SAHH1 – Adenosylhomocysteinase 1 in Arabidopsis thaliana

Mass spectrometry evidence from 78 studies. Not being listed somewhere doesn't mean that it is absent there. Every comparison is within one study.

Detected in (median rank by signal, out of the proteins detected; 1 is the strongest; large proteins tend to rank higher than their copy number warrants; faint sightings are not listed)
- root; #18 of 5700 (6 studies, 5 to 140)
- cell suspension culture; #25 of 4800 (1 study)
- cultured cells; #28 of 3500 (3 studies, 15 to 30)
- whole plant; #33 of 4600 (5 studies, 6 to 1100)
- leaf epidermis; #44 of 3700 (1 study)
- leaf epidermis (Arabidopsis thaliana with Fusarium graminearum); #47 of 3600 (1 study)
- shoot; #59 of 4400 (5 studies, 23 to 310)
- rosette; #46 of 2500 (5 studies, 16 to 140)
- seedling; #58 of 3800 (20 studies, middle half 42 to 120)
- seedling (Arabidopsis thaliana with Actinacidiphila bryophytorum); #47 of 2400 (1 study)
- seedling (Arabidopsis thaliana with Actinacidiphila cocklensis); #51 of 2400 (1 study)
- seed; #76 of 4600 (2 studies, 60 to 93)
- dry seed; #99 of 2800 (1 study)
- mature pollen; #120 of 3700 (1 study)
- embryo; #87 of 1900 (1 study)
- leaf; #98 of 2100 (17 studies, middle half 58 to 160)
- leaf trichomes; #550 of 940 (1 study)

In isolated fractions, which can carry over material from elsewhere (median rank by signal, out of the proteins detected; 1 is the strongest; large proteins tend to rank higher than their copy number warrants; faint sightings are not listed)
- hypocotyl, cytosol; #3 of 2900 (1 study)
- cotyledon, soluble fraction; #11 of 1800 (1 study)
- inflorescence, nuclei-enriched extract; #43 of 3200 (1 study)
- leaf, membranes; #40 of 2600 (1 study)
- hypocotyl, membranes; #29 of 910 (1 study)
- cell suspension culture, soluble fraction; #85 of 6000 (1 study)
- leaf, Golgi apparatus; #39 of 730 (1 study)
- leaf, apoplastic fluid; #54 of 1300 (1 study)
- leaf, ammonium sulfate fraction; #76 of 1300 (1 study)
- leaf apoplast, apoplastic fluid (Arabidopsis thaliana with Albugo laibachii); #140 of 2000 (1 study)
- root, plasma membrane; #210 of 4800 (1 study)
- leaf apoplast, apoplastic fluid (Arabidopsis thaliana with Albugo candida); #200 of 2000 (1 study)
- chloroplasts; #250 of 2000 (2 studies, 91 to 420)
- leaf, cell wall; #300 of 2300 (1 study)
- leaf apoplast, apoplastic fluid; #300 of 1800 (1 study)
- leaf nuclei, nuclear extract; #280 of 1600 (1 study)
- pollen, mitochondria; #220 of 880 (1 study)
- cultured cells, clathrin-coated vesicles; #470 of 3400 (1 study)

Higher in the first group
- 150 mM NaCl for 2 days vs untreated, in Col-0 [seedlings of Arabidopsis thaliana Col-0]: 1.5x (n=3)
- nitrogen starvation vs control with nitrogen [Arabidopsis thaliana Col-0 plants]: 1.6x (n=4)
- nitrogen starvation vs control with nitrogen, in atg5 knockout [Arabidopsis thaliana plants]: 1.6x (n=4)
- nitrogen starvation vs control with nitrogen, in atg7 knockout [Arabidopsis thaliana plants]: 1.6x (n=4)
- nitrogen starvation vs control with nitrogen, in atg8 nine-gene mutant [Arabidopsis thaliana plants]: 1.6x (n=4)

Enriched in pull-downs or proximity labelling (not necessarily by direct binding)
- U1 snRNA pull-down vs lacZ control oligonucleotide [formaldehyde-crosslinked seedlings of Arabidopsis thaliana, snRNA pull-downs with biotinylated antisense oligonucleotides]: 4.9x (n=3)

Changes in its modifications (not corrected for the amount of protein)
- K237 ubiquitination (K-ε-GG) (O23255): dexamethasone (10 µM, 6 h, VND7 induction) vs mock, in VND7-VP16-GR line [10-day-old Arabidopsis thaliana seedlings]: 2.4x higher (n=4)
- K7 ubiquitination (K-ε-GG) (O23255): dexamethasone (10 µM, 6 h, VND7 induction) vs mock, in VND7-VP16-GR line [10-day-old Arabidopsis thaliana seedlings]: 1.8x lower (n=4)